Myef2 (Myelin expression factor 2) in Mus musculus [Q8C854] (entries 1 to 210 of 420)

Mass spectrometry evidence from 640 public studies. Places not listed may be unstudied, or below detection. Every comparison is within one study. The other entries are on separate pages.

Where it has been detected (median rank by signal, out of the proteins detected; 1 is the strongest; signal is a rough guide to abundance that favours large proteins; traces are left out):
  spinal cord stem cell cultures | #120 of 4900 (1 study)
  orthotopic ovarian tumor | #54 of 930 (1 study)
  cortical neurons (Mus musculus with West Nile virus) | #150 of 4800 (1 study)
  forebrain excitatory neurons | #210 of 4700 (1 study)
  inhibitory forebrain neurons | #190 of 3800 (1 study)
  neural retina | #260 of 6200 (2 studies, 230 to 280)
  neural stem cells | #210 of 3600 (4 studies, 75 to 400)
  KP-1 cells | #220 of 3600 (1 study)
  MH22a cells | #290 of 6300 (1 study)
  neocortex | #270 of 5100 (1 study)
  cone photoreceptors | #130 of 1100 (1 study)
  cortical neurons | #260 of 4900 (9 studies, middle half 190 to 480)
  rod photoreceptors | #120 of 1100 (1 study)
  spinal cord neural stem cells | #280 of 5400 (1 study)
  dorsal root ganglion | #350 of 7900 (3 studies, 230 to 860)
  round spermatids | #310 of 6100 (2 studies, 110 to 510)
  cerebral microvessels | #200 of 2300 (1 study)
  retina | #240 of 3000 (16 studies, middle half 200 to 290)
  mIMCD-3 cells | #330 of 5100 (2 studies, 270 to 380)
  neuroblastoma tumor | #420 of 8200 (2 studies, 320 to 520)
  dentate gyrus granule cell layer | #280 of 3700 (1 study)
  neural progenitor cells | #240 of 2400 (3 studies, 210 to 720)
  spermatocytes | #410 of 7000 (1 study)
  hepatoma cells | #450 of 8600 (1 study)
  cortical GFP-negative cells | #320 of 3900 (2 studies, 230 to 420)
  kidney medullary cells | #340 of 4200 (1 study)
  thalamus | #490 of 8800 (1 study)
  Neuro-2a cells | #410 of 5200 (4 studies, 300 to 1100)
  lung fibroblasts | #480 of 7100 (1 study)
  B16-F10 cells | #490 of 7400 (1 study)
  primary neurons | #570 of 9200 (1 study)
  retinal progenitor cells | #410 of 4700 (1 study)
  pluripotent stem cells | #500 of 7000 (1 study)
  olfactory bulb | #370 of 3600 (3 studies, 340 to 760)
  astrocytes | #520 of 6800 (2 studies, 470 to 580)
  B16 cells | #480 of 5600 (1 study)
  somites | #560 of 7500 (1 study)
  lung tumor | #480 of 5000 (2 studies, 280 to 670)
  NSC-34 cells | #540 of 6300 (1 study)
  ovary | #570 of 6900 (2 studies, 540 to 600)
  embryo head | #600 of 7400 (1 study)
  lung adenocarcinoma cells | #520 of 5500 (1 study)
  CGR8 cells | #540 of 6000 (1 study)
  MEF cells | #510 of 5100 (1 study)
  primary myoblasts | #510 of 5000 (2 studies, 480 to 540)
  posterior presomitic mesoderm | #620 of 7400 (1 study)
  anterior presomitic mesoderm | #620 of 7500 (1 study)
  hippocampal neurons | #630 of 7300 (2 studies, 410 to 850)
  MIN6 cells | #570 of 5600 (2 studies, 560 to 570)
  lung tumor-derived cells | #340 of 1800 (1 study)
  small cell lung cancer cells | #610 of 5700 (1 study)
  mini-oocytes | #660 of 6000 (1 study)
  LLC cells | #640 of 5500 (1 study)
  pancreatic beta cells | #460 of 2700 (2 studies, 310 to 610)
  gastruloids | #630 of 5000 (1 study)
  E0771 cells | #690 of 6000 (1 study)
  cerebellum | #530 of 3500 (12 studies, middle half 380 to 720)
  iKras PDAC cells | #640 of 5100 (1 study)
  ML-1 cells | #760 of 7000 (1 study)
  testis | #680 of 5500 (8 studies, middle half 480 to 730)
  head | #710 of 5800 (1 study)
  embryonic cerebral cortex | #760 of 6200 (2 studies, 560 to 970)
  glomeruli | #960 of 9700 (1 study)
  cerebral cortex | #670 of 4500 (15 studies, middle half 600 to 1000)
  blastocyst | #650 of 4200 (5 studies, 310 to 830)
  hippocampal CA pyramidal cell layer | #610 of 3800 (1 study)
  IMG microglial cells | #900 of 7700 (2 studies, 730 to 1100)
  fibroblasts | #820 of 6400 (2 studies, 600 to 1000)
  forebrain | #730 of 4700 (2 studies, 330 to 1100)
  AML12 cells | #690 of 4100 (3 studies, 540 to 890)
  J774A.1 cells | #840 of 5900 (1 study)
  brain | #790 of 5100 (43 studies, middle half 590 to 1100)
  embryonic stem cells | #800 of 4900 (26 studies, middle half 610 to 970)
  mixed forebrain culture | #660 of 3300 (1 study)
  bEnd.3 cells | #840 of 5300 (2 studies, 530 to 1100)
  dentate gyrus | #710 of 3800 (2 studies, 230 to 1200)
  Y1 cells | #670 of 3400 (1 study)
  NCU10K cells | #700 of 3600 (1 study)
  skin fibroblasts | #860 of 5400 (1 study)
  pancreatic islets | #890 of 5700 (6 studies, 750 to 1400)
  pancreatic epithelial cells | #870 of 5400 (1 study)
  CLU177 cells | #760 of 4100 (1 study)
  spermatogonia | #930 of 5900 (2 studies, 880 to 980)
  muscle stem cells | #920 of 5900 (2 studies, 570 to 1300)
  prefrontal cortex | #910 of 5600 (4 studies, 710 to 1100)
  BMA3.1A7 cells | #910 of 5500 (1 study)
  cardiac endothelial cells | #580 of 2100 (1 study)
  muscle satellite cells | #670 of 2700 (1 study)
  cortical astrocytes | #800 of 3900 (2 studies, 600 to 1000)
  NIH-3T3 cells | #930 of 4900 (7 studies, 570 to 1100)
  RAW264.7 cells | #930 of 4900 (5 studies, 910 to 1500)
  cardiac outflow tract | #1100 of 6200 (1 study)
  corpus callosum | #970 of 5100 (2 studies, 840 to 1100)
  podocytes | #1000 of 5500 (2 studies, 390 to 1600)
  KPK cells | #830 of 3700 (1 study)
  cecal submucosal edema | #620 of 2100 (1 study)
  BV-2 cells | #1100 of 6000 (5 studies, 590 to 1400)
  frontal cortex | #1000 of 5400 (2 studies, 930 to 1100)
  reprogrammed hepatocytes | #860 of 3800 (1 study)
  Th17 cells | #950 of 4600 (2 studies, 340 to 1600)
  induced regulatory T cells | #870 of 3800 (1 study)
  cortical thymic epithelial cells | #780 of 2900 (1 study)
  Pfa1 cells | #930 of 4100 (1 study)
  C2C12 cells | #1200 of 7200 (1 study)
  hippocampus | #950 of 4100 (42 studies, middle half 690 to 1200)
  striatum | #1100 of 4900 (10 studies, middle half 850 to 1300)
  microglia | #1200 of 6000 (9 studies, middle half 860 to 1400)
  brainstem | #1100 of 5000 (2 studies, 690 to 1500)
  N9 microglia | #1200 of 6300 (1 study)
  granulosa cells | #870 of 3200 (1 study)
  type II pneumocytes | #620 of 1600 (1 study)
  embryonic fibroblasts | #1100 of 4800 (26 studies, middle half 790 to 1400)
  hypothalamus | #1100 of 5000 (8 studies, middle half 1000 to 1300)
  midbrain | #1100 of 5100 (1 study)
  liver endothelial cells | #1000 of 4100 (1 study)
  mammary tumor cells | #840 of 2800 (2 studies, 640 to 1000)
  liver sinusoidal endothelial cells | #1300 of 6500 (1 study)
  MutuDC cells | #1300 of 6400 (1 study)
  lymph node T cells | #1400 of 7000 (1 study)
  cortical cultures | #840 of 2700 (2 studies, 270 to 1400)
  tail tendon | #790 of 2300 (1 study)
  tenocytes | #1300 of 6200 (1 study)
  morula | #940 of 3300 (3 studies, 800 to 1200)
  LM3 cells | #1300 of 5800 (1 study)
  pancreatic cancer cells | #1400 of 7100 (1 study)
  Hepa 1-6 cells | #1300 of 6100 (2 studies, 1200 to 1500)
  cortical projection neurons | #650 of 1400 (1 study)
  kidney glomerulus | #1600 of 8800 (1 study)
  heart endothelial cells | #500 of 820 (1 study)
  lung endothelial cells | #530 of 900 (1 study)
  thoracic aorta | #1600 of 7900 (1 study)
  cultured hippocampal neurons | #1200 of 4400 (1 study)
  cancer-associated fibroblasts | #1400 of 5500 (1 study)
  pancreatic cancer organoids | #1300 of 5100 (1 study)
  intestinal crypts | #1200 of 4100 (1 study)
  glomerular endothelial cells | #1200 of 4000 (1 study)
  alveolar type 2 cells | #1100 of 3700 (1 study)
  Pfa1 embryonic fibroblasts | #820 of 1900 (1 study)
  thymus | #1700 of 7800 (3 studies, 1100 to 1700)
  intestinal organoids | #1400 of 5300 (2 studies)
  TtT/GF cells | #840 of 2000 (1 study)
  immortalized bone marrow-derived macrophages | #1300 of 4400 (5 studies, 650 to 1700)
  EpH4 cells | #830 of 1800 (1 study)
  RIL-175 cells | #850 of 1900 (1 study)
  motor cortex | #890 of 2100 (1 study)
  intestine | #1700 of 7600 (3 studies, 1600 to 3100)
  Purkinje cells | #1000 of 2600 (1 study)
  cortico-hippocampal neurons | #1200 of 3800 (1 study)
  brain endothelial cells | #1200 of 3700 (6 studies, 520 to 1300)
  cytotoxic T cells | #1600 of 6600 (5 studies, 1300 to 2000)
  pericytes | #1400 of 5000 (1 study)
  lens | #1100 of 3100 (2 studies, 950 to 1300)
  8-cell embryo | #1300 of 3900 (2 studies, 1100 to 1500)
  Th2 cells | #1700 of 7200 (2 studies, 910 to 2500)
  cortex | #1200 of 3400 (2 studies, 1000 to 1400)
  nucleus pulposus | #1300 of 4300 (1 study)
  activated splenocytes | #1500 of 5000 (1 study)
  suprachiasmatic nucleus | #810 of 1500 (1 study)
  hippocampal graft (Homo sapiens with Mus musculus) | #1800 of 7600 (1 study)
  immortalized macrophages | #1200 of 3400 (2 studies, 1100 to 1300)
  spleen B cells | #1600 of 5900 (2 studies, 1600 to 1700)
  mesangial cells | #1300 of 3500 (1 study)
  ventral tegmental area | #1200 of 3200 (1 study)
  lung | #1700 of 6000 (16 studies, middle half 1300 to 2300)
  lymph node fibroblastic reticular cells | #1100 of 2800 (1 study)
  CD8+ T cells | #1800 of 6700 (12 studies, middle half 1200 to 2300)
  cortical cultures (Mus musculus with Human alphaherpesvirus 1) | #1400 of 4100 (1 study)
  activated B cells | #2000 of 7800 (2 studies, 1900 to 2000)
  MPC3 cells | #1100 of 2500 (1 study)
  GT1-7 cells | #1400 of 3700 (1 study)
  spinal cord | #1300 of 3400 (4 studies, 660 to 2100)
  macrophages | #1700 of 5500 (2 studies, 1600 to 1800)
  T cells | #1800 of 6100 (3 studies, 1100 to 2100)
  jejunum | #2000 of 6700 (2 studies, 1800 to 2200)
  C2C12 myotubes | #1500 of 3700 (4 studies, 1200 to 1600)
  oocytes | #1700 of 4800 (2 studies, 720 to 2600)
  hepatocytes | #2000 of 6600 (3 studies, 1100 to 2400)
  cochlea | #930 of 1500 (1 study)
  bone marrow inflammatory monocytes | #2000 of 6700 (1 study)
  hematopoietic progenitor cells | #2000 of 6600 (1 study)
  kidney | #1900 of 5800 (18 studies, middle half 1400 to 2600)
  naive CD4+ T cells | #1600 of 4200 (2 studies, 1400 to 1700)
  sciatic nerve | #1800 of 5500 (6 studies, 1300 to 2500)
  CD4+ T cells | #2100 of 7100 (7 studies, 1500 to 3300)
  diaphragm | #2000 of 6100 (1 study)
  medial prefrontal cortex | #1200 of 2400 (1 study)
  bone marrow pro/pre-B cells | #1700 of 4200 (1 study)
  hippocampal slice culture | #1100 of 1800 (1 study)
  bone marrow-derived macrophages | #2100 of 6200 (8 studies, middle half 1800 to 2400)
  colon epithelium (Mus musculus with Citrobacter rodentium) | #2100 of 6300 (1 study)
  renal proximal tubule cells | #1200 of 2000 (1 study)
  colon | #2400 of 8200 (4 studies, 1900 to 3400)
  pre-B cells | #1500 of 3000 (2 studies)
  stomach | #2400 of 7700 (3 studies, 1600 to 2900)
  CT26 cells | #1200 of 2100 (1 study)
  late 2-cell embryo | #2000 of 5200 (2 studies, 1700 to 2200)
  cultured microglia | #2300 of 7000 (1 study)
  spleen | #2200 of 6600 (11 studies, middle half 1500 to 2600)
  B cells | #2100 of 6000 (3 studies, 1000 to 2800)
  skin | #2100 of 5500 (2 studies, 1600 to 2600)
  circle of Willis | #1800 of 4000 (1 study)
  Ba/F3 cells | #2100 of 5300 (2 studies, 1800 to 2400)
  embryo | #2100 of 5400 (2 studies, 920 to 3300)
  calvarial osteoblasts | #2000 of 4800 (1 study)
  nucleus accumbens | #1700 of 3500 (2 studies, 1100 to 2300)
  heart left ventricle | #2100 of 5000 (3 studies, 2000 to 3400)
  glomerulus | #1900 of 4200 (5 studies, 920 to 2700)
  intestinal epithelial cells | #2500 of 7300 (1 study)
  dorsal root ganglion macrophages | #1300 of 1900 (1 study)
  late 1-cell embryo | #2100 of 5200 (2 studies, 1700 to 2500)